# Rattus norvegicus Cct8 (T-complex protein 1 subunit theta)

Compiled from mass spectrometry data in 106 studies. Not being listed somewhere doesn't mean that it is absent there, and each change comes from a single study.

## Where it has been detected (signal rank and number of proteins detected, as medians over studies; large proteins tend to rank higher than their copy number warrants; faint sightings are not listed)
- spermatocytes | rank 10 of 4300 (1 study)
- spermatids | rank 12 of 4200 (1 study)
- heart primordium | rank 23 of 7200 (1 study)
- primitive heart tube | rank 33 of 7100 (1 study)
- Sertoli cells | rank 47 of 4400 (1 study)
- oligodendrocyte precursor cells | rank 51 of 3400 (1 study)
- thymus | rank 73 of 3800 (1 study)
- cortical neurons | rank 80 of 3300 (2 studies, 79 to 80)
- INS-1 cells | rank 110 of 5000 (1 study)
- testis | rank 110 of 4400 (2 studies, 56 to 170)
- RCS cells | rank 110 of 3400 (1 study)
- INS-1E cells | rank 160 of 6300 (2 studies, 52 to 270)
- medial prefrontal cortex | rank 150 of 4500 (1 study)
- cardiomyocytes | rank 140 of 4000 (3 studies, 93 to 500)
- neurointermediate lobe of pituitary | rank 220 of 7400 (2 studies, 170 to 280)
- ependymal cells | rank 92 of 1100 (1 study)
- cardiomyocyte-neuron co-culture | rank 140 of 2500 (1 study)
- cultured neuronal cells | rank 230 of 6300 (1 study)
- medial amygdala | rank 210 of 4500 (1 study)
- NR8383 cells | rank 240 of 6000 (1 study)
- cerebellar white matter | rank 240 of 4900 (1 study)
- R28 cells | rank 220 of 4200 (1 study)
- PC12 cells | rank 210 of 3700 (2 studies, 210 to 220)
- atrial cardiomyocytes | rank 230 of 4400 (1 study)
- cardiac fibroblasts | rank 190 of 2800 (1 study)
- cerebellum molecular layer | rank 260 of 5100 (1 study)
- hippocampus | rank 240 of 4200 (10 studies, middle half 200 to 270)
- trigeminal ganglion | rank 270 of 4800 (1 study)
- left atrium | rank 290 of 5600 (1 study)
- right atrium | rank 300 of 5700 (1 study)
- nucleus accumbens | rank 310 of 5900 (2 studies, 140 to 470)
- lung | rank 360 of 7600 (2 studies, 270 to 450)
- astrocytes | rank 200 of 2200 (2 studies, 76 to 320)
- frontal cortex | rank 320 of 5800 (2 studies, 180 to 470)
- visual cortex | rank 200 of 1900 (1 study)
- left ventricle | rank 350 of 5400 (1 study)
- kidney | rank 380 of 6200 (4 studies, 350 to 660)
- right ventricle | rank 370 of 5300 (1 study)
- neocortex | rank 310 of 3300 (1 study)
- ovary | rank 280 of 2400 (1 study)
- skeletal muscle | rank 340 of 3400 (1 study)
- heart left ventricle | rank 340 of 3300 (4 studies, 130 to 640)
- glomerulus | rank 480 of 6200 (1 study)
- bone marrow mesenchymal stromal cells | rank 540 of 7300 (1 study)
- prostate | rank 410 of 3900 (1 study)
- skin | rank 190 of 780 (1 study)
- retina | rank 130 of 350 (1 study)
- liver microtissues | rank 220 of 880 (1 study)
- colon | rank 320 of 1800 (1 study)
- liver | rank 450 of 3500 (9 studies, middle half 370 to 590)
- brain | rank 440 of 3300 (5 studies, 240 to 800)
- kidney tubules | rank 670 of 5900 (1 study)
- spinal cord | rank 720 of 6700 (2 studies, 610 to 820)
- C6 cells | rank 250 of 770 (1 study)
- heart | rank 520 of 3200 (10 studies, middle half 390 to 540)
- cerebral cortex | rank 640 of 3900 (1 study)
- bronchoalveolar lavage fluid | rank 230 of 470 (1 study)
- cochlea | rank 480 of 2000 (1 study)
- cerebrospinal fluid | rank 390 of 990 (1 study)
- primary hepatocytes | rank 580 of 2200 (1 study)
- spinal dorsal horn | rank 530 of 1700 (1 study)
- urine | rank 580 of 1900 (1 study)
- blood | rank 530 of 1400 (1 study)
- periodontal ligament | rank 380 of 600 (1 study)
- plantaris muscle | rank 530 of 1100 (1 study)
- biotube graft | rank 650 of 1600 (1 study)
- submandibular gland | rank 1300 of 4700 (1 study)

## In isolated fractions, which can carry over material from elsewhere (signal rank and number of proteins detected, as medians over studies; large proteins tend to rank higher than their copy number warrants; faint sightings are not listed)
- INS-1E cells, cytoplasm | rank 140 of 6800 (1 study)
- L6 myoblasts, membranes | rank 210 of 6200 (1 study)
- frontal cortex, synaptosomes | rank 260 of 6700 (1 study)
- INS-1E cells, membranes | rank 320 of 9300 (1 study)
- hippocampus, synaptosomes | rank 160 of 2100 (1 study)
- right ventricle, mitochondria | rank 180 of 2500 (1 study)
- striatum, membranes | rank 260 of 2400 (1 study)
- cultured neuronal cells, culture medium | rank 280 of 2900 (1 study)
- hippocampus, synaptoneurosomes | rank 320 of 3800 (1 study)
- cardiomyocytes, membranes and myofilaments | rank 230 of 1500 (1 study)
- brain, synaptic vesicles | rank 650 of 3200 (1 study)
- INS-1E cells, nucleus | rank 1400 of 9300 (1 study)
- liver, microsomes | rank 1300 of 5400 (1 study)

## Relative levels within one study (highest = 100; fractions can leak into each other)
- testis 100, kidney 31, lung 26, skeletal muscle 25
- testis 100, brain 38, liver 32, kidney 30
- tumor cell spheroids 100, angiotumoroids 84, microvascular fragment spheroids 46
- fractions of INS-1E cells: cytoplasm 100, whole 39, membranes 35, nucleus 9

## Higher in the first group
- angiotumoroids of primary rat breast tumor cells co-cultured with adipose-derived microvascular fragments in low-attachment culture vs spheroids of rat adipose-derived microvascular fragments grown in low-attachment culture; angiotumoroid (tumor cells plus microvascular fragments) vs microvascular fragment spheroid: 1.8x (n=4)
- liver microsomal fraction of adult male Wistar rats; amphetamine (4 mg/kg daily, 10 days) vs saline control: 2.9x (n=3)
- liver microsomal fraction of adult male Wistar rats; morphine (10 mg/kg daily, 10 days) vs saline control: 2.6x (n=3)

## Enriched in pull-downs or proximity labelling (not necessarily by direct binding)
- streptavidin pull-downs from adult rat cardiomyocytes expressing Cavβ2b-V5-APEX2, treated with biotin-phenol; biotinylated (+H2O2) vs non-activated (-H2O2) Cavβ2b-APEX2 pull-down: quantified only in with H2O2 (n=3)
- anti-HA pull-downs from rat INS-1E cells; Tent5a wild-type pull-down vs uninduced control pull-down: quantified only in Tent5a WT (n=4)
- anti-HA pull-downs from rat INS-1E cells; catalytically inactive Tent5a M1 pull-down vs uninduced control pull-down: quantified only in Tent5a M1 (n=4)

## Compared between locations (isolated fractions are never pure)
- Rattus norvegicus brain; synaptic vesicle fraction vs synaptosome fraction: 28x lower (n=3)
- femoral bone tissue of rats; defect callus with scaffold vs contralateral bone, diabetic rats, 21 days: 1.5x lower (n=4)
- Rattus norvegicus INS-1E cells; cytoplasm vs total lysate: 1.9x higher (n=3)
- Rattus norvegicus INS-1E cells; nucleus vs total lysate: 4.6x lower (n=3)
- Rattus norvegicus; testis vs kidney: 3.3x higher (n=4)
- Rattus norvegicus; testis vs liver: 2.5x higher (n=3)

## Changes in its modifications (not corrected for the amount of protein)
- S233 phosphorylation (D4ACB8): rat cardiac cells in an in vitro model of myocardial hypertrophy and fibrosis; myocardial hypertrophy and fibrosis model vs control: 1.8x lower (n=3)